**Rattus norvegicus Arf1, ADP-ribosylation factor 1**

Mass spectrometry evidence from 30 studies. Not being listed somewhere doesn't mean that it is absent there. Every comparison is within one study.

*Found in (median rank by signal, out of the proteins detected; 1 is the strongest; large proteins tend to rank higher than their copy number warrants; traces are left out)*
  INS-1E cells — no. 140 of 6300 (2 studies, 75 to 200)
  testis — no. 210 of 4200 (2 studies, 130 to 300)
  biotube graft — no. 170 of 1600 (1 study)
  astrocytes — no. 120 of 780 (1 study)
  spermatids — no. 300 of 4200 (1 study)
  C6 cells — no. 130 of 770 (1 study)
  kidney — no. 350 of 5100 (3 studies, 280 to 490)
  frontal cortex — no. 350 of 4800 (1 study)
  bone marrow mesenchymal stromal cells — no. 440 of 7300 (1 study)
  spermatocytes — no. 340 of 4300 (1 study)
  left atrium — no. 410 of 5600 (1 study)
  right atrium — no. 480 of 5700 (1 study)
  Sertoli cells — no. 430 of 4400 (1 study)
  liver — no. 330 of 2400 (6 studies, 250 to 390)
  cochlea — no. 340 of 2000 (1 study)
  left ventricle — no. 560 of 5400 (1 study)
  ovary — no. 390 of 2400 (1 study)
  right ventricle — no. 620 of 5300 (1 study)
  PC12 cells — no. 530 of 3700 (2 studies, 480 to 580)
  muscle — no. 330 of 1400 (1 study)
  cardiomyocyte-neuron co-culture — no. 480 of 2500 (1 study)
  INS-1 cells — no. 740 of 5000 (1 study)
  cardiomyocytes — no. 730 of 4700 (2 studies, 720 to 730)
  lung — no. 970 of 7600 (2 studies, 300 to 1700)
  NR8383 cells — no. 950 of 6000 (1 study)
  skeletal muscle — no. 820 of 3400 (1 study)
  visual cortex — no. 680 of 1900 (1 study)
  thymus — no. 1100 of 3800 (1 study)

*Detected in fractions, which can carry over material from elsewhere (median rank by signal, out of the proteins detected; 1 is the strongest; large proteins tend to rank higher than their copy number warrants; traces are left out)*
  INS-1E cells, cytoplasm — no. 110 of 6800 (1 study)
  INS-1E cells, membranes — no. 680 of 9300 (1 study)
  INS-1E cells, nucleus — no. 680 of 9300 (1 study)
  cultured neurons, membranes — no. 380 of 2300 (1 study)
  liver, microsomes — no. 680 of 5400 (1 study)
  L6 myoblasts, membranes — no. 750 of 6200 (1 study)

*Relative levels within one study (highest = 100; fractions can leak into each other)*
  lung 100, testis 93, kidney 81, skeletal muscle 33
  fractions of INS-1E cells: cytoplasm 100, whole 79, nucleus 14, membranes 12

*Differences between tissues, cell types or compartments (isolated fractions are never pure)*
  Rattus norvegicus INS-1E cells; membrane fraction vs total lysate: 8× lower (n=3)
  Rattus norvegicus INS-1E cells; nucleus vs total lysate: 5.2× lower (n=3)
  Rattus norvegicus; skeletal muscle vs liver, both fresh frozen: 1.8× lower (n=4)
  Rattus norvegicus; leg muscle vs kidney: 2.2× lower (n=4)
  Rattus norvegicus; testis vs liver, both fresh frozen: 1.7× higher (n=4)